Title: Arabidopsis thaliana CYP18-2 (Peptidyl-prolyl cis-trans isomerase CYP18-2)

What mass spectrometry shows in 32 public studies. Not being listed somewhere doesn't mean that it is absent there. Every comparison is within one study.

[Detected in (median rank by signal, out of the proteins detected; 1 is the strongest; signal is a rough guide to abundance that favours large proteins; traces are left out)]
  embryo; #570 of 1900 (1 study)
  cell suspension culture; #1900 of 4800 (1 study)
  mature pollen; #2000 of 3700 (1 study)
  seedling; #2500 of 5000 (7 studies, 1400 to 3000)
  whole plant; #2800 of 6500 (3 studies, 730 to 2900)
  cultured cells; #2200 of 3500 (3 studies, 420 to 2900)
  leaf; #2400 of 3700 (3 studies, 2100 to 2500)
  leaf epidermis (Arabidopsis thaliana with Fusarium graminearum); #2500 of 3600 (1 study)
  root; #3500 of 6200 (4 studies, 1900 to 4600)
  seed; #4300 of 7800 (1 study)

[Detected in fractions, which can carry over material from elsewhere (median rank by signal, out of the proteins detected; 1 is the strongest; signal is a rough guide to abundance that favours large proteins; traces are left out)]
  leaf nuclei, nuclear extract; #190 of 1600 (1 study)

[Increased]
  carbon starvation vs control with carbon, in Arabidopsis thaliana Col-0 plants: 2.4-fold (n=4)

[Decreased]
  Cvi-0 vs Col-0, imbibed seeds, monosomal fraction, in seeds of Arabidopsis thaliana accession Cvi-0 vs seeds of Arabidopsis thaliana accession Col-0: 2.6-fold (n=3)
  96 h white light vs 0 h (etiolated), in whole seedlings of Arabidopsis thaliana Col-0 grown 3 days in the dark: 2.3-fold (n=3)

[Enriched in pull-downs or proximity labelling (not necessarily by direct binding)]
  GBPL3-TurboID-3HA pull-down vs wild-type control pull-down, in streptavidin pull-downs from biotin-treated 7-day-old Arabidopsis thaliana seedlings: quantified only in GBPL3 bait (n=2)
  ACINUS-TurboID vs TurboID-YFP control, in streptavidin pull-downs from 10-day-old Arabidopsis thaliana seedlings: 57-fold (n=3)
  ACINUSΔRSB-TurboID vs TurboID-YFP control, in streptavidin pull-downs from 10-day-old Arabidopsis thaliana seedlings: 4.4-fold (n=3)
  PININ-TurboID vs TurboID-YFP control, in streptavidin pull-downs from 10-day-old Arabidopsis thaliana seedlings: quantified only in PININ-TurboID (n=3)
  SR45-TurboID vs TurboID-YFP control, in streptavidin pull-downs from 10-day-old Arabidopsis thaliana seedlings: 21-fold (n=3)
  CRWN2-TurboID pull-down vs wild-type control, in streptavidin pull-downs from one-week-old Arabidopsis thaliana seedlings: quantified only in CRWN2 bait (n=3)
  CRWN3-TurboID pull-down vs wild-type control, in streptavidin pull-downs from one-week-old Arabidopsis thaliana seedlings: quantified only in CRWN3 bait (n=3)
  ACINUS-VENUS-TurboID pull-down vs YFP-TurboID control pull-down, in anti-GFP pull-downs from total extracts of 10-day-old Arabidopsis thaliana seedlings: 5.8-fold (n=3)
  ACINUS-VENUS-TurboID pull-down vs YFP-TurboID control pull-down, in anti-GFP pull-downs from nucleus-enriched extracts of 10-day-old Arabidopsis thaliana seedlings: quantified only in ACINUS bait (n=3)
  ACINUS ΔRSB-TurboID pull-down vs YFP-TurboID control, in streptavidin pull-downs from biotin-treated Arabidopsis thaliana seedlings expressing TurboID fusions: 2.4-fold (n=3)
  RSB-TurboID pull-down vs YFP-TurboID control, in streptavidin pull-downs from biotin-treated Arabidopsis thaliana seedlings expressing TurboID fusions: 9.7-fold (n=3)